== Mus musculus Def6 Differentially expressed in FDCP 6 [Q8C2K1] ==

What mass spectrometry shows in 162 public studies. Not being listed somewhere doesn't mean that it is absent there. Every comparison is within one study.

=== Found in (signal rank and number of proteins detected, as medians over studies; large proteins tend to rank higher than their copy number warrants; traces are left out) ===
- activated CD4+ T cells  rank 340 of 4600 (2 studies, 300 to 390)
- induced regulatory T cells  rank 410 of 3800 (1 study)
- naive CD4+ T cells  rank 520 of 3500 (4 studies, 280 to 1300)
- blood myeloid cells  rank 730 of 6000 (1 study)
- Th2 cells  rank 970 of 7200 (2 studies, 580 to 1400)
- lymph node T cells  rank 1000 of 7000 (1 study)
- blood progenitor cells  rank 1200 of 8300 (1 study)
- T cells  rank 1100 of 6100 (3 studies, 1000 to 1400)
- cytotoxic T cells  rank 1300 of 6600 (5 studies, 1100 to 1500)
- CD8+ T cells  rank 1300 of 6500 (14 studies, middle half 1200 to 1900)
- bone marrow neutrophils  rank 1000 of 4000 (3 studies, 900 to 2500)
- CD4+ T cells  rank 1300 of 6100 (9 studies, middle half 950 to 1500)
- naive CD8+ T cells  rank 1100 of 4700 (2 studies, 1100 to 1200)
- B cells  rank 1300 of 6000 (3 studies, 1000 to 1400)
- lung neutrophils  rank 1100 of 4000 (2 studies, 900 to 1300)
- thymus  rank 1600 of 7800 (3 studies, 630 to 2100)
- Th17 cells  rank 1200 of 4600 (2 studies, 710 to 1700)
- natural killer cells  rank 1200 of 4600 (1 study)
- blood basophils  rank 1100 of 3700 (1 study)
- spleen T cells  rank 1100 of 3300 (1 study)
- mast cells  rank 1600 of 6600 (1 study)
- AML cells  rank 1600 of 5600 (1 study)
- bone marrow inflammatory monocytes  rank 1700 of 6700 (1 study)
- activated splenocytes  rank 1500 of 5000 (1 study)
- γδT17 cells  rank 1700 of 6100 (1 study)
- synovial fluid cells  rank 1200 of 3100 (1 study)
- leukemia stem cells  rank 1800 of 6100 (2 studies, 880 to 2700)
- femur  rank 1900 of 6200 (1 study)
- pelvis  rank 1900 of 6100 (1 study)
- spleen B cells  rank 1900 of 5900 (2 studies, 1700 to 2100)
- activated T cells  rank 1200 of 2300 (1 study)
- Hoxb8-derived neutrophils  rank 1600 of 3900 (1 study)
- J774A.1 cells  rank 2000 of 5900 (1 study)
- bone marrow-derived dendritic cells  rank 1500 of 3200 (1 study)
- gonadal white adipocytes  rank 2200 of 7600 (1 study)
- forearm bone  rank 2100 of 6400 (1 study)
- ML-1 cells  rank 2200 of 7000 (1 study)
- preMegE bone marrow progenitors  rank 1800 of 4200 (1 study)
- T-cell blasts  rank 1800 of 4100 (1 study)
- activated B cells  rank 2500 of 7800 (2 studies, 2400 to 2700)
- cortical GFP-negative cells  rank 2000 of 4700 (1 study)
- immortalized macrophages  rank 1300 of 1900 (1 study)
- bone marrow monocytes  rank 1900 of 4100 (1 study)
- Ba/F3 cells  rank 2100 of 5300 (2 studies, 2100 to 2200)
- peritoneal exudate cells  rank 2100 of 4700 (1 study)
- skin fibroblasts  rank 2200 of 5400 (1 study)
- immortalized bone marrow-derived macrophages  rank 2100 of 4800 (2 studies, 1500 to 2700)
- preCFU-E bone marrow progenitors  rank 2100 of 4400 (1 study)
- hematopoietic progenitor cells  rank 2600 of 6600 (1 study)
- brain endothelial cells  rank 1800 of 3100 (1 study)
- Hoxb8 progenitor cells  rank 2200 of 4800 (1 study)
- alveolar macrophages  rank 2100 of 4000 (1 study)
- spinal cord macrophages  rank 3000 of 8400 (1 study)
- E0771 cells  rank 2600 of 6000 (1 study)
- peritoneal mast cells  rank 2400 of 4700 (1 study)
- glomeruli  rank 3400 of 9700 (1 study)
- lineage-negative bone marrow cells  rank 2200 of 4000 (1 study)
- marginal zone B cells  rank 2400 of 4900 (1 study)
- splenic marginal zone B cells  rank 2400 of 4900 (1 study)
- kidney glomerulus  rank 3400 of 8800 (1 study)
- CGR8 cells  rank 2800 of 6000 (1 study)
- fetal liver HSPCs  rank 2200 of 3800 (1 study)
- RAW264.7 cells  rank 2700 of 5700 (2 studies, 2500 to 2900)
- spleen  rank 3100 of 7000 (10 studies, middle half 1800 to 4300)
- bone marrow pro/pre-B cells  rank 2400 of 4200 (1 study)
- bone marrow-derived macrophages  rank 2900 of 6300 (6 studies, 1900 to 4300)
- bone marrow  rank 3300 of 7600 (2 studies, 2900 to 3700)
- heart  rank 2700 of 5000 (2 studies, 2500 to 2900)
- BMA3.1A7 cells  rank 2900 of 5500 (1 study)
- preosteoclasts  rank 2900 of 5600 (1 study)
- liver-recruited macrophages  rank 2700 of 4600 (1 study)
- calvaria  rank 2700 of 4600 (1 study)
- N9 microglia  rank 3300 of 6300 (1 study)
- BV-2 cells  rank 3500 of 7100 (2 studies, 3400 to 3500)
- bEnd.3 cells  rank 3100 of 5600 (1 study)
- pluripotent stem cells  rank 3600 of 7000 (1 study)
- MutuDC cells  rank 3500 of 6400 (1 study)
- microglia  rank 3800 of 7400 (3 studies, 3500 to 4200)
- fibroblasts  rank 4000 of 7900 (1 study)
- LLC cells  rank 3300 of 5500 (1 study)
- NIH-3T3 cells  rank 3900 of 6800 (1 study)
- embryonic stem cells  rank 3600 of 5900 (10 studies, middle half 3300 to 3800)
- liver  rank 3700 of 5900 (3 studies, 2800 to 3700)
- dorsal root ganglion  rank 4700 of 8800 (2 studies, 3800 to 5600)
- paw skin  rank 4200 of 6900 (2 studies, 3800 to 4600)
- cultured microglia  rank 4300 of 7000 (1 study)
- lung  rank 4700 of 8200 (2 studies, 3900 to 5600)
- NSC-34 cells  rank 4400 of 6300 (1 study)
- colon  rank 5600 of 8800 (1 study)
- IMG microglial cells  rank 5500 of 8100 (1 study)
- visceral adipose tissue  rank 6000 of 8700 (1 study)

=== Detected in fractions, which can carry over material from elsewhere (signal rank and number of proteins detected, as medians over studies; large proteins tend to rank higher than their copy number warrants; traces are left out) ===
- T-cell blasts, T-cell immunological synaptosomes  rank 380 of 3300 (1 study)
- cytotoxic T cells, extracellular vesicles  rank 340 of 1500 (1 study)
- spleen, integral membranes  rank 620 of 2200 (1 study)
- bone marrow, cytoplasm  rank 1500 of 7300 (1 study)
- bone marrow neutrophils, neutrophil extracellular traps  rank 1300 of 4600 (1 study)
- bone marrow, membranes  rank 2400 of 8900 (1 study)

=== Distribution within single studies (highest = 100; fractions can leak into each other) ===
- thymus 100, spleen 28
- BV-2 cells 100, cultured microglia 46, microglia 6
- fractions of neural stem cells: nucleus 100, cytosol 40, whole 39

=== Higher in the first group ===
- TLR9 ligand added vs none, in Rock1 knockout B cells stimulated with anti-IgM and anti-CD40 [splenic CD23+ B cells from mice, purified and stimulated in vitro]: 1.4x (n=4)
- leukemia with homozygous mutant IL7R vs control pro/pre-B cells [sorted CD45-intermediate B220-intermediate IgM-negative pro- and pre-B cell precursors from bone marrow of mice]: 1.6x (n=3)
- day 3 vs day 0 of reprogramming, wild-type [mouse embryonic fibroblasts and early iPSC colonies during reprogramming with Yamanaka factors]: 2.7x (n=3)
- day 3 vs day 0 of reprogramming, CYLD-deficient [mouse embryonic fibroblasts and early iPSC colonies during reprogramming with Yamanaka factors]: 1.7x (n=3)
- epiblast-like stem cells (72 h) vs 2iL ground state [mouse E14Tg2a embryonic stem cells]: quantified only in EpiLSC (n=3)
- 2iL to serum/LIF for 1 day vs 2iL [mouse E14Tg2a embryonic stem cells]: quantified only in SL day 1 (n=3)
- 2iL to serum/LIF for 3 days vs 2iL [mouse E14Tg2a embryonic stem cells]: quantified only in SL day 3 (n=3)
- day 4 neutrophils vs day 0 progenitors, control cells [neutrophils differentiated from mouse Hoxb8 cells for 4 days vs mouse Hoxb8 cell-derived progenitors, before differentiation]: 1.8x (n=3)
- Pam3CSK4 (100 ng/mL, 6 h) vs untreated [immortalized bone-marrow-derived macrophages from mice]: 3x (n=3)
- transfected Kdo2-lipid A (1 ng/mL, 24 h) vs untreated [immortalized bone-marrow-derived macrophages from mice]: 3.6x (n=3)
- Pam3CSK4 priming then transfected Kdo2-lipid A vs untreated [immortalized bone-marrow-derived macrophages from mice]: 2.2x (n=3)
- Pam3CSK4 priming then transfected lipid IVa vs untreated [immortalized bone-marrow-derived macrophages from mice]: 2.6x (n=3)
- cerulein-induced acute pancreatitis vs sham [pancreas of mice]: 2.1x (n=6)

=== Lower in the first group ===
- LPS + IL-4 stimulation vs naive [primary B cells from mouse lymph nodes, activated in culture]: 2.4x (n=3)
- activated vs naive [primary B cells from mouse lymph nodes]: 2.5x (n=3)
- LPS and IL-4 (24 h) vs naive [CD19+ B cells sorted from lymph nodes of adult C57BL/6 mice]: 2.1x (n=3)
- anti-CD40 + IL-4 (40 h) vs naive [B cells purified from lymph nodes of adult C57BL/6 mice]: 2.1x (n=3)
- anti-IgM (40 h) vs naive [B cells purified from lymph nodes of adult C57BL/6 mice]: 2.6x (n=3)
- anti-IgM + anti-CD40 (40 h) vs naive [B cells purified from lymph nodes of adult C57BL/6 mice]: 2.5x (n=3)
- anti-IgM + anti-CD40 + IL-4 (40 h) vs naive [B cells purified from lymph nodes of adult C57BL/6 mice]: 2.8x (n=3)
- anti-IgM + IL-4 (40 h) vs naive [B cells purified from lymph nodes of adult C57BL/6 mice]: 2.8x (n=3)
- CD3/CD28 stimulation for 48 h vs not stimulated, Foxk1 knockout [CD8+ T cells from wild-type mice]: 2.5x (n=4)
- DSS colitis day 80 vs healthy [decellularized extracellular matrix of colon from mice]: 1.7x (n=5)
- CYLD-deficient vs wild-type, day 3 of reprogramming [mouse embryonic fibroblasts and early iPSC colonies during reprogramming with Yamanaka factors]: 1.9x (n=3)
- CYLD-deficient vs wild-type, day 4 of reprogramming [mouse embryonic fibroblasts and early iPSC colonies during reprogramming with Yamanaka factors]: 2.1x (n=3)
- XO vs XX wild type [female 1.8 XX mouse embryonic stem cells]: 1.5x (n=6)
- 48 h vs 0 h [mouse embryonic stem cell-derived gastruloids]: 1.9x (n=3)
- 72 h vs 0 h [mouse embryonic stem cell-derived gastruloids]: 2x (n=3)
- Foxn1 overexpression vs GFP control, both in normoxia [cultured mouse keratinocytes co-cultured with dermal fibroblasts]: 1.5x
- MARCH1 overexpression vs control vector [cell-surface proteins captured from mouse M1 myeloid leukemia cells]: quantified only in control (n=5)
- 4F mini-oocytes (day 21) vs in vivo fully grown oocytes [oocyte-like cells (mini-oocytes) induced in culture from mouse embryonic stem cells vs fully grown oocytes collected from ovaries of mice]: quantified only in In vivo oocytes (n=3)
- 8F mini-oocytes (day 21) vs in vivo fully grown oocytes [oocyte-like cells (mini-oocytes) induced in culture from mouse embryonic stem cells vs fully grown oocytes collected from ovaries of mice]: quantified only in In vivo oocytes (n=3)
- 24 h activation with anti-CD3/CD28 vs resting, young mice [naive CD4+ T cells purified from spleens of mice]: 2.1x (n=3)

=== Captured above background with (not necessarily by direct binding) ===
- Anxa1-Cre APEX2 pull-down vs Cre-negative control, Lrrk2 G2019S vehicle [streptavidin pull-downs of APEX2-biotinylated proteins from the substantia nigra pars compacta of adult mice with Anxa1-Cre-targeted dopamine neurons]: quantified only in G2019S vehicle (n=3)

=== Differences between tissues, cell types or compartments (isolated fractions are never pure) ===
- GFP-positive interneurons vs GFP-negative cells, both sham [Mus musculus]: 3.2x lower (n=6)
- dorsal spinal cord vs dorsal root ganglia [Mus musculus]: quantified only in DRG (n=6)
- nucleus vs whole cell input [mouse neural stem cells]: 2.6x higher (n=4)
- nucleus vs cytosol [mouse neural stem cells]: 2.5x higher (n=4)
- pDC vs cDC1 [Mus musculus]: 2.6x higher (n=4)
- TIS vs parental cell lysate [Mus musculus T-cell blasts]: 16x higher (n=3)
- exosomes vs parental cell lysate [Mus musculus T-cell blasts]: 5.3x higher (n=3)
- TIS vs parental cell lysate [Mus musculus T-cell blasts]: 11x higher (n=3)
- exosomes vs parental cell lysate [Mus musculus T-cell blasts]: 2.8x higher (n=3)
- thymus vs spleen [Mus musculus]: 3.1x higher (n=3)

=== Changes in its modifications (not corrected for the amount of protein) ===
- S597 phosphorylation (Q8C2K1): JAK2 V617F vs wild-type JAK2, both untreated [mouse Ba/F3 pro-B cells expressing JAK2]: 1.6x higher (n=4)
- S597 phosphorylation (Q8C2K1): 4OHT induction of cRAF-ErT2 (2 h) vs non-induced, both with DMSO [Erk1-knockout, Erk2-null mouse embryonic stem cells expressing analogue-sensitive Erk2 Q103A and inducible cRAF-ErT2]: 3.7x higher (n=3)
- S597 phosphorylation (Q8C2K1): 1-NM-PP1 vs DMSO pretreatment, both with 4OHT induction [Erk1-knockout, Erk2-null mouse embryonic stem cells expressing analogue-sensitive Erk2 Q103A and inducible cRAF-ErT2]: 2.3x lower (n=3)
- S597 phosphorylation (Q8C2K1): 32 °C vs 37 °C, both in 350 mOsm/l medium [quiescent primary lung fibroblasts from mice, grown to confluence in culture]: 2x lower (n=2)